## Cadherin-16 (Cdh16), Mus musculus

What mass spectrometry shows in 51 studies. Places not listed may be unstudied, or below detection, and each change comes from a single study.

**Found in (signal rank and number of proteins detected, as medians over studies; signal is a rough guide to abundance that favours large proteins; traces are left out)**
kidney: rank 160 of 4600 (28 studies, middle half 120 to 310)
kidney tubules: rank 200 of 6100 (2 studies, 190 to 200)
kidney (Mus musculus with Mouse kidney parvovirus): rank 120 of 2100 (1 study)
kidney cortex: rank 170 of 1700 (2 studies, 55 to 290)
renal proximal tubule cells: rank 280 of 2000 (1 study)
glomeruli: rank 1100 of 9700 (1 study)
urine: rank 330 of 610 (4 studies, 250 to 540)
abscess interface (Mus musculus with Staphylococcus aureus): rank 640 of 2200 (1 study)
glomerulus: rank 1000 of 4200 (5 studies, 220 to 4200)
kidney abscess (Mus musculus with Staphylococcus aureus): rank 750 of 2100 (1 study)
small intestine: rank 1400 of 5200 (1 study)
kidney glomerulus: rank 2000 of 8800 (1 study)
podocytes: rank 2900 of 7400 (1 study)
stomach: rank 3800 of 7100 (1 study)
pancreatic cancer cells: rank 4500 of 7100 (1 study)

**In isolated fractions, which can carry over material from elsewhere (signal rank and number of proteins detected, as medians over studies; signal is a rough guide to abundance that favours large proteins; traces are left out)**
kidney, integral membranes: rank 65 of 1700 (1 study)
kidney, nuclear extract: rank 160 of 7200 (1 study)
Renca cells, extracellular vesicles: rank 65 of 840 (1 study)
kidney, extracted fraction: rank 120 of 2300 (1 study)
kidney tubular epithelial cells, mitochondria: rank 310 of 1400 (1 study)
kidney, mitochondria: rank 390 of 1600 (1 study)

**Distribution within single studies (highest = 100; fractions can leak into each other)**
kidney 100, heart 43, lung 39, liver 37, down to cerebellum 20
kidney 100, liver 7, brain 6
kidney 100
kidney 100, liver 8, brain 5
kidney 100, small intestine 87, stomach 26, subcutaneous white adipose tissue 20, down to gonadal adipose tissue 6

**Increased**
4 weeks vs 1 week of age — kidney of C57BL/6J mice — 3.7× (n=10)

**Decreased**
unilateral ureteral obstruction vs sham operation — kidney of adult mice — 13× (n=5)
liver-specific Uox knockout vs control — kidney of mice with hepatocyte-specific Uox deletion and control mice — 1.5× (n=6)

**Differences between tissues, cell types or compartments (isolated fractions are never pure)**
heart vs skeletal muscle — Mus musculus — 1.8× higher (n=4)
kidney vs brain — Mus musculus — 16× higher (n=2)
kidney vs brain — Mus musculus — 18× higher (n=2)
kidney vs liver, ZT4 — Mus musculus nuclear extract — quantified only in Kidney ZT4 (n=3)
kidney vs liver, ZT7 — Mus musculus nuclear extract — quantified only in Kidney ZT7 (n=3)
kidney vs liver, ZT10 — Mus musculus nuclear extract — quantified only in Kidney ZT10 (n=3)
abscess vs cortex, 4 days post infection — Mus musculus — 3.9× lower (n=3)
abscess vs cortex, 10 days post infection — Mus musculus — 7.5× lower (n=2)
liver vs kidney — Mus musculus — 2.6× lower (n=4)
liver vs brain — Mus musculus — 1.5× higher (n=2)
lung vs kidney — Mus musculus — quantified only in kidney (n=3)